Ribonic acid

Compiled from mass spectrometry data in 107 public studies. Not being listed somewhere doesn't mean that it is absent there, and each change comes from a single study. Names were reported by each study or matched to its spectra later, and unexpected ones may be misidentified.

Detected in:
- blood plasma (Homo sapiens); 18 studies
- blood serum (Mus musculus); 10 studies
- blood serum (Homo sapiens); 7 studies
- blood plasma (Mus musculus); 7 studies
- liver (Mus musculus); 7 studies
- urine (Homo sapiens); 4 studies
- heart (Mus musculus); 4 studies
- cerebrospinal fluid (Homo sapiens); 3 studies
- feces (Homo sapiens); 3 studies
- skeletal muscle (Bos taurus); 2 studies
- liver (Homo sapiens); 2 studies
- kidney (Mus musculus); 2 studies
- lung (Mus musculus); 2 studies
- cecal contents (Mus musculus); 2 studies
- right ventricle (Rattus norvegicus); 2 studies
- edible part (Allium cepa); 1 study
- edible part (Allium sativum); 1 study
- bulb (Allium sativum); 1 study
- seedling shoots (Arabidopsis thaliana); 1 study
- inflorescence (Arabidopsis thaliana); 1 study
- leaf (Arabidopsis thaliana); 1 study
- root (Arabidopsis thaliana); 1 study
- cultured cells (Auxenochlorella protothecoides); 1 study
- cultured cells (Beauveria bassiana); 1 study
- blood serum (Bos indicus); 1 study
- blood plasma (Bos taurus); 1 study
- uterine fluid (Bos taurus); 1 study
- duodenum (Canis lupus familiaris); 1 study
- ileum (Canis lupus familiaris); 1 study
- colon (Canis lupus familiaris); 1 study
- rectum (Canis lupus familiaris); 1 study
- MDCK cells (Canis lupus familiaris); 1 study
- edible part (Capsicum annuum); 1 study
- edible part (Cicer arietinum); 1 study
- whole body (Drosophila melanogaster); 1 study
- head (Drosophila melanogaster); 1 study
- larva (Duponchelia fovealis with Beauveria bassiana); 1 study
- feces (Felis catus); 1 study
- edible part (Fragaria x ananassa); 1 study
- fruit (Fragaria x ananassa); 1 study
- edible part (Glycine max); 1 study
- K562 cells (Homo sapiens); 1 study
- breast milk (Homo sapiens); 1 study
- blood serum (Homo sapiens with Plasmodium falciparum); 1 study
- feces (Homo sapiens with microbial community); 1 study
- hPSC-derived Schwann cells (Homo sapiens); 1 study
- fallopian tube epithelial cells (Homo sapiens); 1 study
- ovarian cancer cells (Homo sapiens); 1 study
- cerebellum (Homo sapiens); 1 study
- inferior temporal gyrus (Homo sapiens); 1 study
- clear cell renal cell carcinoma (Homo sapiens); 1 study
- kidney (Homo sapiens); 1 study
- embryo (Hordeum vulgare); 1 study
- edible part (Lactuca sativa); 1 study
- leaf (Lactuca sativa); 1 study
- seed (Lens culinaris); 1 study
- edible part (Malus domestica); 1 study
- fruit (Malus domestica); 1 study
- cecal contents (Mus musculus with Clostridioides difficile); 1 study
- blood serum (Mus musculus with Pseudomonas aeruginosa); 1 study
- feces (Mus musculus); 1 study
- bone marrow-derived macrophages (Mus musculus); 1 study
- cecal contents (Mus musculus with Clostridium sporogenes); 1 study
- feces (Mus musculus with Clostridium sporogenes); 1 study
- urine (Mus musculus); 1 study
- cecal contents (Mus musculus with Bacteroides thetaiotaomicron with Clostridium sporogenes with Escherichia coli); 1 study
- cecal contents (Mus musculus with Bacteroides thetaiotaomicron with Clostridium sporogenes with Escherichia coli with Clostridioides difficile); 1 study
- skeletal muscle (Mus musculus); 1 study
- blood plasma (Mus musculus with Plasmodium chabaudi); 1 study
- podocytes (Mus musculus); 1 study
- cecum (Mus musculus with Escherichia coli); 1 study
- cecum (Mus musculus); 1 study
- spleen B cells (Mus musculus); 1 study
- cultured kidney cells (Mus musculus); 1 study
- colon mucosa (Mus musculus); 1 study
- gastrocnemius muscle (Mus musculus); 1 study
- edible part (Ocimum basilicum); 1 study
- leaf (Ocimum basilicum); 1 study
- edible part (Olea europaea); 1 study
- whole plant (Oryza sativa); 1 study
- rumen fluid (Ovis aries); 1 study
- edible part (Phaseolus vulgaris); 1 study
- fruit (Phoenix dactylifera); 1 study
- edible part (Prunus persica); 1 study
- edible part (Pyrus communis); 1 study
- acorn (Quercus ilex); 1 study
- leaf (Quercus ilex); 1 study
- root (Quercus ilex); 1 study
- duodenum (Rattus norvegicus); 1 study
- ileum (Rattus norvegicus); 1 study
- heart (Rattus norvegicus); 1 study
- liver (Rattus norvegicus); 1 study
- blood serum (Rattus norvegicus); 1 study
- hippocampus (Rattus norvegicus); 1 study
- esophageal epithelium (Rattus norvegicus); 1 study
- right atrium (Rattus norvegicus); 1 study
- blood plasma (Rattus norvegicus); 1 study
- cultured cells (Saccharomyces cerevisiae); 1 study
- edible part (Solanum lycopersicum); 1 study
- fruit (Solanum lycopersicum); 1 study
- wine (Vitis vinifera); 1 study
- edible part (Zea mays); 1 study
- feces (microbial community with Canis lupus familiaris); 1 study
- feces (microbial community with Homo sapiens); 1 study

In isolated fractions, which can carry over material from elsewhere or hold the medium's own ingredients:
- cultured cells, culture medium (Escherichia coli); 1 study

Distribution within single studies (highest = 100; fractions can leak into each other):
- Quercus ilex: acorn 100, leaf 59, root 37

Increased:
- type 1 diabetes (hyperglycemic) vs non-diabetic, in blood plasma of non-obese diabetic (NOD) mice: 1.7× (n=30)
- 4 days after weaning vs at weaning, in calm male calves, in serum of Brahman calves: 1.9× (n=5)
- 3 h recovery after race walk vs before race walk, in serum of male student race-walking athletes: 1.8× (n=19)
- STZ plus high-fat diet (STAM) vs control at 10 weeks of age, in serum of male C57BL/6 STAM-model mice at 10 weeks of age: 1.8× (n=5)
- restraint stress (collected 45 min later) vs naive, in caecal contents of adult male conventional C57BL/6J mice: 1.8× (n=7)
- amoxicillin vs vehicle, in luminal contents of the cecum of C57BL/6 mice: 20× (n=6)
- amoxicillin vs vehicle, in luminal contents of the colon of C57BL/6 mice: 20× (n=5)
- Ift88 knockout vs Ift88 rescue, in mouse Ift88-null kidney cells: 1.5× (n=6)
- amoxicillin vs vehicle, in luminal contents of the distal small intestine of C57BL/6 mice: 2.5× (n=6)
- clindamycin with placebo (days 26-28) vs baseline, in feces of healthy adult domestic shorthair cats: 4.1× (n=8)
- clindamycin with synbiotic (days 26-28) vs baseline, in feces of healthy adult domestic shorthair cats: 1.9× (n=8)
- clindamycin with synbiotic (end of 21-day treatment) vs baseline, in feces of healthy adult domestic shorthair research cats: 4.8× (n=7)
- 6 months vs 2.5 months of age, in feces of children: 4.4× (n=192)
- Tug1 knockdown vs pLKO control, in differentiated mouse podocyte cell line cells: 1.8× (n=3)
- 25 min ischemia with 30 min reperfusion vs non-ischemic control, in right atrial tissue of ex vivo Langendorff-perfused rat hearts: 2.1× (n=3)
- nitrogen deficiency vs nitrogen sufficient, both well watered, in shoots of Arabidopsis thaliana accession Col-0: 1.6× (n=6)
- nitrogen deficiency vs nitrogen sufficient, both well watered, in shoots of Arabidopsis thaliana accession Bur-0: 1.9× (n=7)
- combined drought and nitrogen deficiency vs well watered nitrogen sufficient, in shoots of Arabidopsis thaliana accession Bur-0: 1.5× (n=7)
- nitrogen deficiency vs nitrogen sufficient, both well watered, in shoots of Arabidopsis thaliana accession Cvi-0: 1.9× (n=7)

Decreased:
- trauma patients vs healthy volunteers, in serum from adult volunteers vs serum from healthy adult volunteers: 1.7× (n=6)
- 24 h fasted vs fed, both saline-treated, in serum of adult male mice: 1.6× (n=4)
- 30 h after C. difficile challenge vs before challenge, in cecal content of cefoperazone-treated adult C57BL/6 mice: 3.8× (n=7)
- wild-type C. difficile R20291 infection vs uninfected, in cecal contents of gnotobiotic Swiss Webster mice colonized with B. thetaiotaomicron, C. sporogenes and E. coli: 2.1× (n=4)
- toxin-deficient C. difficile R20291 infection vs uninfected, in cecal contents of gnotobiotic Swiss Webster mice colonized with B. thetaiotaomicron, C. sporogenes and E. coli: 1.7× (n=4)
- week 2 vs week 1 after diagnosis, in stool of people with primary Clostridioides difficile infection: 1.6× (n=46)
- week 4 vs week 1 after diagnosis, in stool of people with primary Clostridioides difficile infection: 8.3× (n=36)
- 30 months vs 14 months of age, in feces of children: 2.6× (n=146)
- Pgc1-alpha overexpression vs Tug1 knockdown alone, in differentiated mouse podocyte cell line cells: 1.6× (n=3)
- SCAP knockout vs wild type, anti-CD40 24 h, in splenic B cells isolated from mice: 1.5× (n=4)
- obesity vs normal weight, in urine of boys: 1.5× (n=15)

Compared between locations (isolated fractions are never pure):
- root vs leaf, in Quercus ilex: 1.9× lower (n=3)